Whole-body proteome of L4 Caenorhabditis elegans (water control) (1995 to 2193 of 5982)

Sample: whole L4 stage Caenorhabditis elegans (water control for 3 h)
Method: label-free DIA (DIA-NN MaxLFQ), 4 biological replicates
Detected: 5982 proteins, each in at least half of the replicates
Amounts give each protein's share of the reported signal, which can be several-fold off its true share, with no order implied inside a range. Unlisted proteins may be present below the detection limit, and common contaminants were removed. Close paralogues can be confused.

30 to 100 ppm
AC3.2 (UDP-glucuronosyltransferase); B0361.3 (Uncharacterized protein B0361.3); B0395.3 (Carn_acyltransf domain-containing protein); C01A2.3; C01B10.6a (EGF-like domain-containing protein); C01H6.8a; C03A3.2 (Transmembrane protein 104 homolog); C03H5.5; C05C8.2 (KRR1 small subunit processome component); C06E1.9 (Uncharacterized protein C06E1.9); C07G1.5 (Hepatocyte growth factor-regulated tyrosine kinase substrate); C09F9.2; C09H5.2a (Cation_ATPase_N domain-containing protein); C12D12.1a; C14F5.3a.
C17E4.5 (RRM domain-containing protein); C18C4.7a; C26E6.3 (CCR4-NOT transcription complex subunit 9); C34C12.6 (CRAL-TRIO domain-containing protein C34C12.6); C34G6.4a; C35A5.8; C35D10.10 (Thioredoxin-related transmembrane protein 2 homolog); C36B7.6; C44B7.7 (Gamma-glutamylcyclotransferase); C44C10.9b; C44E4.1d (UBR-type domain-containing protein); C44E4.3 (Aspartate aminotransferase); C45G7.5; C45G9.5 (Uncharacterized protein C45G9.5); C46C2.2 (MFS domain-containing protein).
C49F8.3 (DB domain-containing protein); C54D10.1 (glutathione S-transferase); ckb-2 (Choline kinase B2); cls-2 (Protein CLASP-2); cpna-2 (Copine family protein 2); csn-4 (COP9 signalosome complex subunit 4); cwc-15 (Spliceosome-associated protein CWC15 homolog); D1025.2 (Glycine cleavage system H protein); D2013.5 (Dynamin-like 120 kDa protein, mitochondrial); D2030.2a; D2030.6 (Piwi-like protein); D2045.2; D2085.3 (eIF-2B GDP-GTP exchange factor subunit epsilon); DC2.3b (Galectin); dcn-1 (Defective in cullin neddylation protein 1).
dcs-1 (m7GpppX diphosphatase); ddi-1 (Protein DDI1 homolog 1); ddo-2 (D-aspartate oxidase 2); dhs-21 (L-xylulose reductase); dnj-21 (Mitochondrial import inner membrane translocase subunit TIM14); E01A2.1a (GCS light chain); emb-9 (Collagen alpha-1(IV) chain); F01G4.3; F07H5.9a; F08F3.4 (Epimerase domain-containing protein); F08G5.4 (Col_cuticle_N domain-containing protein); F09C3.1; F11A10.2 (Matrin-type domain-containing protein); F13D12.5; F17C8.9 (Aspartate dehydrogenase domain-containing protein).
F20D6.11 (Rieske domain-containing protein); F21C10.7; F21D5.8; F25B5.7a; F25G6.8 (Signal recognition particle 14 kDa protein); F28F8.2 (long-chain-fatty-acid-CoA ligase); F29C4.7a; F31D4.1 (RNase_PH domain-containing protein); F32D1.10 (DNA replication licensing factor MCM7); F35C5.8; F36A2.3; F37A4.1 (Uncharacterized protein F37A4.1); F37C12.13a (Exosome complex component RRP45); F38A3.1 (Col_cuticle_N domain-containing protein); F44B9.2 (Uncharacterized protein F44B9.2).
F54C8.7 (Uncharacterized protein F54C8.7); F57A10.3; F57H12.3; F59A2.5; F59A3.4; fat-4 (Delta(5) fatty acid desaturase fat-4); gck-1 (Germinal center kinase 1); gly-4 (Polypeptide N-acetylgalactosaminyltransferase 4); gst-4 (Glutathione S-transferase 4); H12D21.7a (Sulfurtransferase); H24K24.4a (tRNA (uracil(54)-C(5))-methyltransferase); hmgs-1 (Hydroxymethylglutaryl-CoA synthase); hmt-1 (Heavy metal tolerance factor 1); hpl-2 (Chromobox protein homolog hpl-2); immt-2 (MICOS complex subunit MIC60-2).
K01H12.2 (ADP\/ATP translocase); K03A1.2a (LRRCT domain-containing protein); K05C4.2 (Protein jagunal homolog); K07C5.2 (Aldo_ket_red domain-containing protein); K07G5.6; K09A9.2 (Ras-related protein Rab-14); K09H9.6 (Brix domain-containing protein); K10C8.3c (IST1 homolog); kmo-1 (Kynurenine 3-monooxygenase); lis-1 (Lissencephaly-1 homolog); ltah-1.1 (Aminopeptidase ltah-1.1); mans-2 (Mannosyl-oligosaccharide 1,2-alpha-mannosidase mans-2); mpc-2 (Probable mitochondrial pyruvate carrier 2); mrg-1 (Mortality factor related protein 1); mrpl-18 (Large ribosomal subunit protein uL18m).
mrpl-41 (Large ribosomal subunit protein mL41); mrrf-1 (Ribosome-recycling factor, mitochondrial); mtx-2 (Metaxin-2 homolog); ncbp-2 (Nuclear cap-binding protein subunit 2); ndx-7 (Putative nudix hydrolase 7); npp-19 (Nucleoporin NUP35); nxf-1 (Nuclear RNA export factor 1); nxt-1 (NTF2-related export protein); odr-8 (Ufm1-specific protease); pdhk-2 (Probable [pyruvate dehydrogenase (acetyl-transferring)] kinase, mitochondrial); pno-1 (RNA-binding protein pno-1); R02F2.9 (RF_PROK_I domain-containing protein); R05D11.4 (RNA helicase); R148.5a (PID domain-containing protein); R193.2.
R74.4a (J domain-containing protein); rde-12 (DEAD-box ATP-dependent RNA helicase rde-12); rer-1 (Protein RER1 homolog); rha-2 (Putative ATP-dependent RNA helicase rha-2); riok-1 (Serine/threonine-protein kinase RIO1); rpb-2 (DNA-directed RNA polymerase II subunit RPB2); rpb-8 (Probable DNA-directed RNA polymerases I, II, and III subunit RPABC3); rpn-10 (26S proteasome non-ATPase regulatory subunit 4); rsl-24D1 (Probable ribosome biogenesis protein RLP24); sgk-1 (Serine/threonine-protein kinase sgk-1); spot-1 (Putative methyltransferase spot-1); T02E9.2b (Ground-like domain-containing protein); T03F1.8b (Guanylate kinase); T05E12.6a (CUB_2 domain-containing protein); T11F9.11.
T13B5.3; T19B4.2; T21B6.1 (Dystroglycan 1); T23B12.2; T23F6.4a; T25G3.3 (60S ribosomal export protein NMD3); T27C4.4a; T28B4.3; tac-1 (Transforming acid coiled-coil-containing protein 1); tdp-1 (Tar DNA-binding protein homolog 1); toe-1 (HEAT repeat-containing protein 1 homolog); ubxn-3 (UBX domain-containing protein 3); unc-1 (Protein unc-1); unc-95 (LIM domain-containing protein unc-95); unc-97 (LIM domain-containing protein unc-97).
W04B5.4; W04C9.2 (MICOS complex subunit MIC13); W05E7.1 (Ground-like domain-containing protein); W06B11.2 (PUM-HD domain-containing protein); W09D10.1 (Arf-GAP domain-containing protein); wrt-1 (Warthog protein 1); Y105E8A.2; Y116A8C.34a (Peptidyl-prolyl cis-trans isomerase E); Y119C1B.9 (Ig-like domain-containing protein); Y11D7A.10a; Y16B4A.2 (Carboxypeptidase); Y23H5B.5 (U3 small nucleolar RNA-associated protein 15 homolog); Y32G9A.8a (Ig-like domain-containing protein); Y37E3.15a (Nuclear pore protein); Y37E3.16 (Solute carrier family 40 protein).
Y38F2AR.12a (Hydantoinase_B domain-containing protein); Y39A1A.3; Y41D4A.4a (Transmembrane 9 superfamily member); Y41D4B.11a; Y41E3.7a; Y44E3A.6a (FHA domain-containing protein); Y48C3A.16 (Peptidyl-prolyl cis-trans isomerase); Y48E1A.1a (DNA-directed RNA polymerase subunit); Y54F10AM.16a (Protein CASP); Y54F10AR.1; Y54G11A.7 (Tetratricopeptide repeat protein 38); Y54G9A.7; Y54H5A.2 (Protein HGH1 homolog); Y55F3AM.8a (Mitochondrial inner membrane protease subunit 2); Y55F3BL.1 (Nudix hydrolase domain-containing protein).
Y57A10A.27; Y59A8B.6 (Pre-mRNA-processing factor 6); Y60A3A.13c (Phenylalanine--tRNA ligase); Y62E10A.11 (Putative guanine nucleotide exchange factor MSS4 homolog); Y69E1A.5; Y73C8B.3; Y73F8A.27 (2Fe-2S ferredoxin-type domain-containing protein); Y76B12C.3a (Sep15_SelM domain-containing protein); Y79H2A.6a (Actin-related protein 2\/3 complex subunit); Y82E9BR.14 (GLTP domain-containing protein); Y87G2A.2; ZC518.2; ZK180.6a; ZK430.7 (DDB1- and CUL4-associated factor 13); ZK616.6a (ER membrane protein complex subunit 4).
ZK809.4a; ZK858.6a (Transmembrane 9 superfamily member); ZK896.9a; ZK899.2.